Title: glyoxylate reductase/hydroxypyruvate reductase (XP_020921780.1), Sus scrofa

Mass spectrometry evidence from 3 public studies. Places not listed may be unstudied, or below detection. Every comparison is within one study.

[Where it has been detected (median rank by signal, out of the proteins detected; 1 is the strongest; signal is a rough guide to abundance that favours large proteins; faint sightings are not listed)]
skeletal muscle: no. 600 of 2100 (1 study)
triceps brachii muscle: no. 420 of 950 (1 study)
biceps femoris muscle: no. 410 of 910 (1 study)
skeletal muscle (thigh): no. 860 of 1700 (1 study)
skeletal muscle (upper arm): no. 880 of 1600 (1 study)
heart: no. 1100 of 1700 (1 study)

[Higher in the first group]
differentiated vs proliferating, DMD — satellite cells isolated from skeletal muscle of 3-day-old pigs and expanded in culture — 1.6-fold (n=4)